== Homo sapiens Myosin-8 (MYH8) [P13535] ==

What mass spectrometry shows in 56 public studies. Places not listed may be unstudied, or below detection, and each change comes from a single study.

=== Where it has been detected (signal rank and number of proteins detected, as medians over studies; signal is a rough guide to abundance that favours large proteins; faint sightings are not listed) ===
• tonsil | #78 of 2200 (1 study)
• appendix | #75 of 2000 (1 study)
• type 2 skeletal muscle fibers | #130 of 1900 (1 study)
• skeletal muscle | #140 of 2000 (14 studies, middle half 66 to 440)
• soleus muscle | #250 of 4700 (2 studies, 110 to 390)
• type 1 skeletal muscle fibers | #160 of 1900 (1 study)
• heart left ventricle | #270 of 5300 (2 studies, 240 to 310)
• midbrain organoids | #310 of 6300 (1 study)
• heart | #230 of 3200 (2 studies, 52 to 400)
• anus | #210 of 2600 (1 study)
• skeletal muscle fibers | #240 of 2400 (5 studies, 120 to 1900)
• skull bone marrow | #590 of 4300 (1 study)
• interventricular septum | #700 of 5400 (1 study)
• thyroid | #460 of 2200 (1 study)
• seminal vesicle | #510 of 1800 (1 study)
• lymphoma cell lines | #1400 of 9100 (1 study)
• decidua | #700 of 1900 (1 study)
• head and neck squamous cell carcinoma tumor | #1600 of 9200 (1 study)
• oral squamous cell carcinoma | #1200 of 4600 (1 study)
• myotubes | #1100 of 3700 (2 studies, 260 to 2000)
• vertebra bone marrow | #1500 of 5400 (1 study)
• iPSC-derived myoblasts | #1600 of 5700 (1 study)
• retinal pigment epithelium | #1800 of 7100 (1 study)
• iPSC-derived skeletal muscle cells | #790 of 1200 (1 study)
• muscle-tendon tissue | #1400 of 3000 (1 study)
• pelvis bone marrow | #2100 of 5500 (1 study)
• Huh7 xenograft tumor (Homo sapiens with Mus musculus) | #1900 of 4400 (1 study)
• right atrium | #2100 of 5300 (1 study)
• testis | #1400 of 2000 (1 study)
• iPSC-derived retinal pigment epithelium | #2600 of 7600 (1 study)
• exocrine pancreas parenchyma | #2700 of 5900 (1 study)
• NCI-H1650 cells | #2000 of 3300 (1 study)
• pelvis | #2700 of 5400 (1 study)
• occipital artery | #2800 of 4200 (1 study)
• skull | #3100 of 5100 (1 study)
• skin-derived mast cells | #2800 of 4100 (1 study)
• DKFZ-BT40 cells | #3500 of 5600 (1 study)
• DKFZ-BT66 cells | #3600 of 5700 (1 study)
• cardiac organoids | #4000 of 6600 (1 study)

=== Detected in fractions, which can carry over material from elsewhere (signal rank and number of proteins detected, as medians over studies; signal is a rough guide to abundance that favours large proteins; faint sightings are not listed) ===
• MDA-MB-231 cells, mitochondria | #120 of 2100 (1 study)
• A549 cells, late endosomes (Homo sapiens with Influenza A virus) | #230 of 7200 (1 study)
• liver, RIPA-insoluble fraction | #440 of 1600 (1 study)

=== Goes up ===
• human embryonic stem cell-derived skeletal muscle myotubes (GENEA016 line) differentiated in culture | testosterone, follistatin and myokine cocktail combined vs untreated | 3.4× (n=3)
• human embryonic stem cell-derived skeletal muscle myotubes (GENEA016 line) differentiated in culture | follistatin vs untreated | 4.9× (n=3)
• immortalized human KM155C25 skeletal muscle satellite cells | differentiation day 2 (48 h) vs proliferating myoblasts (day -1) | 2.5× (n=3)
• immortalized human KM155C25 skeletal muscle satellite cells | differentiation day 3 (72 h) vs proliferating myoblasts (day -1) | 8.3× (n=3)
• immortalized human KM155C25 skeletal muscle satellite cells | differentiation day 4 (96 h) vs proliferating myoblasts (day -1) | 14× (n=3)
• human MO3.13 oligodendroglial cell line | PMA (96 h) vs untreated | quantified only in PMA 96 h (n=3)
• primary human myotubes differentiated in culture from skeletal muscle myoblasts in serum-free medium | IGF1 supplementation vs none, day 3 of differentiation | 3.4× (n=4)
• primary human myotubes differentiated in culture from skeletal muscle myoblasts in serum-free medium | IGF1 supplementation vs none, day 5 of differentiation | 1.8× (n=4)
• primary human myotubes differentiated in culture from skeletal muscle myoblasts in serum-free medium | day 10 vs day 1 of differentiation, without IGF1 | 11× (n=4)
• primary human myotubes differentiated in culture from skeletal muscle myoblasts in serum-free medium | day 10 vs day 1 of differentiation, with IGF1 | 15× (n=4)
• human SW620 colorectal adenocarcinoma cells vs human SW480 colorectal adenocarcinoma cells | SW620 vs SW480 cells | 1.6× (n=3)
• formalin-fixed paraffin-embedded testis biopsies from men with azoospermia | Sertoli cell only syndrome vs obstructive azoospermia with normal spermatogenesis | 4× (n=9)

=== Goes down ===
• human HEK293T cells | FOXRED1 knockout vs wild type | 1.9× (n=3)
• human induced pluripotent stem cell-derived retinal pigment epithelium monolayers | 12 h after enzymatic dissociation vs undissociated monolayer | 2.4× (n=3)
• human induced pluripotent stem cell-derived retinal pigment epithelium monolayers | 48 h after enzymatic dissociation vs undissociated monolayer | 2.4× (n=3)
• vastus lateralis skeletal muscle of adult men | long-term endurance training vs untrained, in men | 1.3× (n=9)
• human U1 promonocytic cells latently infected with HIV-1 | DON vs untreated | 1.6× (n=3)
• human U1 promonocytic cells latently infected with HIV-1 | DON plus prostratin vs untreated | 1.6× (n=3)
• human U937 promonocytic cells | DON plus prostratin vs untreated | 1.6× (n=3)

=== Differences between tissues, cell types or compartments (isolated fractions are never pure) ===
• Homo sapiens A549 cells | late vs early endosomes, infected without amphotericin B | 5.5× higher (n=3)